== Homo sapiens Rap guanine nucleotide exchange factor 6 (E9PCH4) ==

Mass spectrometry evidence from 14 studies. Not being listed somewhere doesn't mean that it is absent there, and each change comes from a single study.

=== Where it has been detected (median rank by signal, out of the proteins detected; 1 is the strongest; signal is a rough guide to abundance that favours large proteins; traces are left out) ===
- MEL202 R625G-DEG cells	no. 1900 of 7900 (1 study)
- Mast97 cells	no. 2200 of 8700 (1 study)
- KCNR cells	no. 2300 of 8700 (1 study)
- MAST109 cells	no. 2300 of 8700 (1 study)
- giant cell tumor of bone cells	no. 2800 of 7000 (1 study)
- osteosarcoma cells	no. 2800 of 7100 (1 study)
- K029A cells	no. 2700 of 6600 (1 study)
- SEM cells	no. 3100 of 8100 (1 study)
- bone marrow mesenchymal stem cells	no. 3300 of 7100 (1 study)
- osteoblasts	no. 3300 of 7100 (1 study)
- SUM159PT cells	no. 3400 of 7200 (1 study)
- A549-ACE2 cells (Homo sapiens with Severe acute respiratory syndrome coronavirus 2)	no. 3500 of 6300 (1 study)
- ARPE-19 cells	no. 4000 of 8300 (1 study)
- A549-ACE2 cells	no. 3600 of 6300 (1 study)
- Hs 578T cells	no. 3400 of 5500 (1 study)
- MCF7 cells	no. 3800 of 7000 (2 studies, 3600 to 4000)
- MDA-MB-231 cells	no. 3800 of 6100 (2 studies, 3400 to 4100)
- prefrontal cortex	no. 5000 of 8500 (1 study)
- IMR-90 cells	no. 4900 of 8100 (1 study)
- BT-20 cells	no. 5100 of 8100 (1 study)
- HT-1080 cells	no. 6100 of 8900 (1 study)

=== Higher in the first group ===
- human K029A melanoma cells | chronic BRAF-inhibitor resistant vs parental, both DMSO-treated | 1.4× (n=3)

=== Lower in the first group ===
- total lysate of human IMR90 lung fibroblasts | replicative senescent vs proliferative | 1.5× (n=4)
- human SEM B-cell acute lymphoblastic leukemia cells carrying an auxin-inducible degron on CTCF | CTCF degradation by IAA (48 h) vs untreated | 1.3× (n=3)